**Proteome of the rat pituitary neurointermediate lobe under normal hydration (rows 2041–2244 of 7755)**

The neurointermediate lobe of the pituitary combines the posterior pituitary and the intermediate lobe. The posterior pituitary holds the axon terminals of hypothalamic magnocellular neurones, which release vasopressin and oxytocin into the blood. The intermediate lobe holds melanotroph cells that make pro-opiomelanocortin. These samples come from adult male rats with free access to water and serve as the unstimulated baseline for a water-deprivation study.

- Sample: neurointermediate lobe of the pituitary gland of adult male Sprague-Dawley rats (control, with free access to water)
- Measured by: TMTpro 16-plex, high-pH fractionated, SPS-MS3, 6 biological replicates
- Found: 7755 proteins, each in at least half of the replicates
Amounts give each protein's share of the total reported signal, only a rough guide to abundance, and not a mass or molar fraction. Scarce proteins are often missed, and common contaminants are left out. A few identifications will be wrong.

| gene | accession | protein | amount (%) |
| --- | --- | --- | --- |
| Dnajb11 | Q6TUG0 | DnaJ homolog subfamily B member 11 | 0.014 |
| S100g | P02634 | Protein S100-G | 0.014 |
| Palmd | Q4KM62 | Palmdelphin | 0.014 |
| Arhgdib | Q5M860 | Rho GDP dissociation inhibitor beta | 0.014 |
| Magi1 | Q4L1J4 | Membrane-associated guanylate kinase, WW and PDZ domain-containing protein 1 | 0.014 |
| Katnal1 | Q5XIK7 | Katanin p60 ATPase-containing subunit A-like 1 | 0.014 |
| Hmgcs2 | P22791 | Hydroxymethylglutaryl-CoA synthase, mitochondrial | 0.014 |
| LOC679383 | B2GV97 | O-phosphoseryl-tRNA(Sec) selenium transferase | 0.014 |
| Mta1 | A0A140TA98 | Metastasis-associated protein MTA1 | 0.014 |
| Ctsa | Q6AYS3 | Carboxypeptidase | 0.014 |
| Ube3c | A0A1B0GWW0 | HECT-type E3 ubiquitin transferase | 0.014 |
| Trim3 | G3V8D6 | Tripartite motif protein 3, isoform CRA_a | 0.014 |
| Ap1m2 | B2RZA4 | RCG31866, isoform CRA_a | 0.014 |
| Pcbd2 | M0RCX0 | 4a-hydroxytetrahydrobiopterin dehydratase | 0.014 |
| Crat | Q704S8 | Carnitine O-acetyltransferase | 0.014 |
| Thoc5 | Q68FX7 | THO complex subunit 5 homolog | 0.014 |
| Slc8a2 | A0A0G2JZK7 | Sodium/calcium exchanger 2 | 0.014 |
| Hars2 | F1M9C9 | Histidine--tRNA ligase | 0.014 |
| Fam49b | B2GUZ9 | Fam49b protein | 0.014 |
| Cox5b | P12075 | Cytochrome c oxidase subunit 5B, mitochondrial | 0.014 |
| Ada | Q920P6 | Adenosine deaminase | 0.014 |
| Ncald | Q5PQN0 | Neurocalcin-delta | 0.014 |
| Stt3a | B4F7C9 | Dolichyl-diphosphooligosaccharide--protein glycotransferase | 0.014 |
| Cog3 | Q5XHZ8 | Component of oligomeric Golgi complex 3 | 0.014 |
| Shroom2 | D4A053 | Protein Shroom2 | 0.014 |
| Flad1 | D4A4P4 | FAD synthase | 0.014 |
| Pir | Q5M827 | Pirin | 0.014 |
| Aox3 | A0A0G2K1Z5 | Aldehyde oxidase | 0.014 |
| Rbbp4 | B5DFB2 | RB-binding protein 4, chromatin-remodeling factor | 0.014 |
| RGD1309823 | F1LVZ9 | HECT domain E3 ubiquitin protein ligase 3 | 0.014 |
| LOC100360604 | D3ZPN7 | 60S ribosomal protein L21 | 0.014 |
| Ctps | B1WC02 | CTP synthase | 0.014 |
| Ywhah | P68511 | 14-3-3 protein eta | 0.014 |
| Dhx36 | D4A2Z8 | ATP-dependent DNA/RNA helicase DHX36 | 0.014 |
| Fmnl2 | A0A0G2K132 | Formin-like 2 | 0.014 |
| Dnajc7 | Q75N36 | Cytoplasmic CAR retention protein | 0.014 |
| Mavs | Q66HG9 | Mitochondrial antiviral-signaling protein | 0.014 |
| Brox | Q4V8K5 | BRO1 domain-containing protein BROX | 0.014 |
| Sdk2 | A0A0G2K999 | Sidekick cell adhesion molecule 2 | 0.014 |
| Arid1a | D4A3E3 | AT-rich interaction domain 1A | 0.014 |
| Cd81 | Q6P9V1 | Tetraspanin | 0.014 |
| Ppp2r4 | B2RYQ2 | Serine/threonine-protein phosphatase 2A activator | 0.014 |
| Itfg1 | Q5U355 | Itfg1 protein | 0.014 |
| Pdpk1 | O55173 | 3-phosphoinositide-dependent protein kinase 1 | 0.014 |
| Ces1c | P10959 | Carboxylesterase 1C | 0.014 |
| Mtch2 | B0BN52 | Mitochondrial carrier 2 | 0.014 |
| Elob | P62870 | Elongin-B | 0.014 |
| Cpsf6 | D3ZPL1 | Cleavage and polyadenylation specificity factor subunit 6 | 0.014 |
| Tsnax | Q9JHB5 | Translin-associated protein X | 0.014 |
| Mpst | P97532 | 3-mercaptopyruvate sulfurtransferase | 0.014 |
| Epcam | O55159 | Epithelial cell adhesion molecule | 0.014 |
| Rasal1 | D3ZHY9 | RAS protein activator like 1 (GAP1 like) (Predicted) | 0.014 |
| Pgm2l1 | D3Z955 | Phosphoglucomutase 2-like 1 | 0.014 |
| Clstn1 | Q6Q0N0 | Calsyntenin-1 | 0.014 |
| Apob | Q7TMA5 | Apolipoprotein B-100 | 0.014 |
| Exosc10 | D4A1X2 | Exosome complex component 10 | 0.014 |
| Phpt1 | D3ZP47 | 14 kDa phosphohistidine phosphatase | 0.014 |
| Sel1l | G3V9D3 | Protein sel-1 homolog 1 | 0.014 |
| Ppfia1 | A0A0G2K3L9 | PTPRF-interacting protein alpha 1 | 0.014 |
| Ptk7 | D3ZHG3 | Protein tyrosine kinase 7 | 0.014 |
| Pick1 | Q6GQQ2 | PRKCA-binding protein | 0.014 |
| Zfyve20 | D3ZL11 | Rabenosyn, RAB effector | 0.014 |
| Sncg | A0A0G2K0T6 | Gamma-synuclein | 0.014 |
| Bgn | P47853 | Biglycan | 0.014 |
| Cnot9 | Q5PQL2 | CCR4-NOT transcription complex subunit 9 | 0.014 |
| Tomm22 | Q75Q41 | Mitochondrial import receptor subunit TOM22 homolog | 0.014 |
| Larp4b | D3ZF45 | La ribonucleoprotein 4B | 0.014 |
| Ube2v1 | D3ZFY8 | Ubiquitin-conjugating enzyme E2 variant 1-like | 0.014 |
| Tnpo2 | D3ZER6 | Transportin 2 | 0.014 |
| Myo9b | A0A0G2JYG5 | Unconventional myosin-IXb | 0.014 |
| Eif2s3 | P81795 | Eukaryotic translation initiation factor 2 subunit 3, X-linked | 0.014 |
| Micall1 | D3ZQL6 | MICAL-like protein 1 | 0.014 |
| Usp19 | A0A0G2JVN4 | RCG25629, isoform CRA_a | 0.014 |
| Wdr6 | Q5XFW6 | tRNA (34-2'-O)-methyltransferase regulator WDR6 | 0.014 |
| Rhot1 | A0A0G2K777 | Ras homolog family member T1 | 0.014 |
| Rpl23 | P62832 | Large ribosomal subunit protein uL14 | 0.014 |
| Syt2 | P29101 | Synaptotagmin-2 | 0.014 |
| Xdh | F1LQS6 | Xanthine dehydrogenase | 0.014 |
| Mtpn | P62775 | Myotrophin | 0.014 |
| Ppp1r9a | O35867 | Neurabin-1 | 0.014 |
| Csnk2b | Q68G11 | Casein kinase II subunit beta | 0.014 |
| Pdcd11 | D3ZNI3 | Programmed cell death 11 | 0.014 |
| Samhd1 | D3Z898 | Deoxynucleoside triphosphate triphosphohydrolase SAMHD1 | 0.014 |
| Adrm1 | Q9JMB5 | Proteasomal ubiquitin receptor ADRM1 | 0.014 |
| Sirpa | P97710 | Tyrosine-protein phosphatase non-receptor type substrate 1 | 0.014 |
| Csnk2a2 | B4F7A9 | Casein kinase 2 alpha 2 | 0.014 |
| Cryl1 | Q811X6 | Lambda-crystallin homolog | 0.014 |
| Cdc23 | F1LRQ6 | CDC23 (Cell division cycle 23, yeast, homolog), isoform CRA_b | 0.014 |
| Rps24 | A0A0H2UHH9 | 40S ribosomal protein S24 | 0.014 |
| Lypla2 | Q9QYL8 | Acyl-protein thioesterase 2 | 0.014 |
| Sbds | Q5RK30 | Ribosome maturation protein SBDS | 0.014 |
| Chn1 | A0A140TAJ1 | Chimaerin | 0.014 |
| Pfdn5 | B5DFN4 | Prefoldin 5 (Predicted), isoform CRA_a | 0.014 |
| Cdk5rap3 | Q9JLH7 | CDK5 regulatory subunit-associated protein 3 | 0.014 |
| Slc6a17 | P31662 | Sodium-dependent neutral amino acid transporter SLC6A17 | 0.014 |
| LOC688905 | D3ZNK1 | Metaxin | 0.014 |
| Cisd3 | A0A0G2JW34 | CDGSH iron sulfur domain 3 | 0.014 |
| Fam162a | Q4QQV3 | Protein FAM162A | 0.014 |
| Cdk5 | Q03114 | Cyclin-dependent kinase 5 | 0.014 |
| Cntn4 | A0A0G2JVI9 | Contactin-4 | 0.014 |
| Vps51 | F1M4I4 | Vacuolar protein sorting-associated protein 51 homolog | 0.014 |
| Dis3 | F7EPZ4 | DIS3 homolog, exosome endoribonuclease and 3'-5' exoribonuclease | 0.014 |
| RGD1304884 | D4A3C2 | Similar to RIKEN cDNA 6430548M08 | 0.014 |
| Aprt | P36972 | Adenine phosphoribosyltransferase | 0.014 |
| Rps5 | B0BN81 | 40S ribosomal protein S5 | 0.014 |
| Nqo2 | Q6AY80 | Ribosyldihydronicotinamide dehydrogenase [quinone] | 0.014 |
| Gnpda1 | B5DFC6 | Glucosamine-6-phosphate isomerase | 0.014 |
| Hint2 | D4AB01 | Histidine triad nucleotide binding protein 2 (Predicted), isoform CRA_a | 0.014 |
| Fn3krp | B2RYN1 | Protein-ribulosamine 3-kinase | 0.014 |
| Rexo2 | A0A0G2K038 | Oligoribonuclease, mitochondrial | 0.014 |
| Itga6 | G3V667 | Integrin subunit alpha 6 | 0.014 |
| Vamp7 | Q9JHW5 | Vesicle-associated membrane protein 7 | 0.014 |
| Arhgap44 | F1LQX4 | Rho GTPase-activating protein 44 | 0.014 |
| Rabl6 | D3ZKQ4 | RAB, member RAS oncogene family-like 6 | 0.014 |
| Pogz | D3ZV33 | Pogo transposable element with ZNF domain (Predicted), isoform CRA_a | 0.014 |
| LOC500183 | P01836 | Ig kappa chain C region, A allele | 0.014 |
| Cope | G3V8Q1 | Coatomer subunit epsilon | 0.014 |
| Tmx3 | M0R402 | Thioredoxin-related transmembrane protein 3 | 0.014 |
| Fth1 | Q5FVS1 | Ferritin | 0.014 |
| RGD1560871 | D3Z981 | Plexin A1 | 0.013 |
| Mtmr9 | Q5XIN4 | Myotubularin-related protein 9 | 0.013 |
| Cdk11b | D4A3G2 | Cyclin-dependent kinase 11B | 0.013 |
| Arrb1 | P29066 | Beta-arrestin-1 | 0.013 |
| Tph2 | Q8CGU9 | Tryptophan 5-hydroxylase 2 | 0.013 |
| Rsf1 | D3ZGQ8 | Remodeling and spacing factor 1 | 0.013 |
| B2m | P07151 | Beta-2-microglobulin | 0.013 |
| Adh1 | Q8K571 | ADH-like protein | 0.013 |
| Exosc9 | Q4QR75 | Exosome complex component RRP45 | 0.013 |
| Mtmr2 | D3ZA31 | Phosphatidylinositol-3,5-bisphosphate 3-phosphatase | 0.013 |
| Vta1 | A0A096MKH2 | Similar to RIKEN cDNA 1110059P08 | 0.013 |
| Rab35 | Q5U316 | Ras-related protein Rab-35 | 0.013 |
| Lpcat2 | F1LN03 | Lysophosphatidylcholine acyltransferase 2 | 0.013 |
| Psmb2 | P40307 | Proteasome subunit beta type-2 | 0.013 |
| RGD1559911 | A0A146J2K6 |  | 0.013 |
| Ndufa4 | B2RZD6 | NDUFA4, mitochondrial complex-associated | 0.013 |
| Ptpra | Q66HJ7 | Receptor-type tyrosine-protein phosphatase alpha | 0.013 |
| FAM120C | A0A1W2Q678 | Uncharacterized protein | 0.013 |
| Efr3a | D4ADS9 | EFR3 homolog A | 0.013 |
| Cttnbp2nl | D4A8X8 | CTTNBP2 N-terminal like (Predicted), isoform CRA_a | 0.013 |
| Elmo2 | G3V982 | Engulfment and cell motility 2, ced-12 homolog (C. elegans), isoform CRA_b | 0.013 |
| Ssrp1 | Q04931 | FACT complex subunit SSRP1 | 0.013 |
| Cbx1 | D4A3T3 | Chromobox 1 | 0.013 |
| Mettl3 | Q4V8G6 | Methyltransferase-like 3 | 0.013 |
| Pik3c2a | D3ZTF6 | Phosphatidylinositol-4-phosphate 3-kinase | 0.013 |
| Thy1 | P01830 | Thy-1 membrane glycoprotein | 0.013 |
| Sntb1 | D3ZWC6 | Syntrophin, basic 1 (Predicted) | 0.013 |
| Scyl2 | D4A1Y0 | SCY1-like pseudokinase 2 | 0.013 |
| Fkbp7 | D3Z9M5 | Peptidylprolyl isomerase | 0.013 |
| Hspb1 | P42930 | Heat shock protein beta-1 | 0.013 |
| Smcr8 | D3ZJR6 | SMCR8-C9orf72 complex subunit | 0.013 |
| Dock4 | F1LZ81 | Dedicator of cytokinesis 4 | 0.013 |
| Atg3 | Q6AZ50 | Ubiquitin-like-conjugating enzyme ATG3 | 0.013 |
| Prtfdc1 | B2RYS6 | Hypoxanthine phosphoribosyltransferase | 0.013 |
| LOC100362548 | D4ACM1 | Elongator complex protein 3 | 0.013 |
| Ifi47 | Q6NYB8 | Ifi47 protein | 0.013 |
| Syn3 | O70441 | Synapsin-3 | 0.013 |
| Tubb6 | Q4QQV0 | Tubulin beta chain | 0.013 |
| Rpl29 | P25886 | Large ribosomal subunit protein eL29 | 0.013 |
| Sarm1 | D3ZUM2 | NAD(+) hydrolase SARM1 | 0.013 |
| Nudt21 | B4F764 | Cleavage and polyadenylation specificity factor subunit 5 | 0.013 |
| Phldb1 | A0A0G2JV32 | Pleckstrin homology-like domain family B member 1 | 0.013 |
| Casc4 | D3ZW58 | Golgi membrane protein 2 | 0.013 |
| Fahd1 | Q6AYQ8 | Oxaloacetate tautomerase FAHD1, mitochondrial | 0.013 |
| L2hgdh | D3ZVS2 | L-2-hydroxyglutarate dehydrogenase | 0.013 |
| Lin7c | Q792I0 | Protein lin-7 homolog C | 0.013 |
| Glmn | D3ZKQ3 | FKBP-associated protein, isoform CRA_a | 0.013 |
| NADH4 | Q7HKW3 | NADH-ubiquinone oxidoreductase chain 4 | 0.013 |
| Atp5if1 | Q03344 | ATPase inhibitor, mitochondrial | 0.013 |
| Itga3 | D3ZQM3 | Integrin alpha 3 variant B | 0.013 |
| Paf1 | Q4V886 | RNA polymerase II-associated factor 1 homolog | 0.013 |
| Pkn2 | F1LPA4 | Protein kinase C | 0.013 |
| Glyr1 | Q5RKH0 | Cytokine-like nuclear factor N-PAC | 0.013 |
| Nsun2 | D4A3S8 | NOL1/NOP2/Sun domain family member 2 | 0.013 |
| Ift122 | A0A0G2JZL6 | Intraflagellar transport protein 122 homolog | 0.013 |
| Nelfcd | M0RAI9 | Negative elongation factor complex member C/D | 0.013 |
| Itih1 | B2RYM3 | Inter-alpha trypsin inhibitor, heavy chain 1 | 0.013 |
| Col1a1 | P02454 | Collagen alpha-1(I) chain | 0.013 |
| H2afx | D3ZXP3 | Histone H2A | 0.013 |
| Nt5c2 | D3ZMY7 | Cytosolic purine 5'-nucleotidase | 0.013 |
| Atox1 | Q9WUC4 | Copper transport protein ATOX1 | 0.013 |
| Fubp3 | G3V829 | Far upstream element-binding protein 3 | 0.013 |
| Rdh14 | D3ZUY0 | Retinol dehydrogenase 14 | 0.013 |
| Adpgk | G3V784 | ADP-dependent glucokinase | 0.013 |
| LOC684112 | M0RD40 | Non-specific serine/threonine protein kinase | 0.013 |
| Cxadr | Q9R066 | Coxsackievirus and adenovirus receptor homolog | 0.013 |
| Acadm | P08503 | Medium-chain specific acyl-CoA dehydrogenase, mitochondrial | 0.013 |
| Fam169a | D3ZKX8 | Family with sequence similarity 169, member A | 0.013 |
| Nherf1 | Q9JJ19 | Na(+)/H(+) exchange regulatory cofactor NHE-RF1 | 0.013 |
| LOC287167 | Q63910 | Alpha globin | 0.013 |
| Cmpk2 | D3ZC63 | Cytidine/uridine monophosphate kinase 2 | 0.013 |
| Fam3c | A0A0G2JUB0 | Protein FAM3C | 0.013 |
| Sfr1 | A0A0H2UHK0 | Meiosis protein 5 homolog | 0.013 |
| Ttgn1 | P19814 | Trans-Golgi network integral membrane protein TGN38 | 0.013 |
| Epha4 | D3ZZK3 | Receptor protein-tyrosine kinase | 0.013 |
| Tsn | A0A1B0GWQ7 | Component 3 of promoter of RISC | 0.013 |
| Gmpr2 | A0A0G2JX25 | GMP reductase | 0.013 |
| Rap1b | Q62636 | Ras-related protein Rap-1b | 0.013 |
| Diras2 | D3ZHX3 | DIRAS family GTPase 2 | 0.013 |
| Pi4k2a | Q99M64 | Phosphatidylinositol 4-kinase type 2-alpha | 0.013 |
| Hdac1 | Q4QQW4 | Histone deacetylase 1 | 0.013 |
| Tpm4 | P09495 | Tropomyosin alpha-4 chain | 0.013 |
| Adssl1 | M0R629 | Adenylosuccinate synthetase isozyme 1 | 0.013 |
| Gla | D3ZJF9 | Alpha-galactosidase | 0.013 |
| Ift74 | Q5XIR2 | Intraflagellar transport 74 | 0.013 |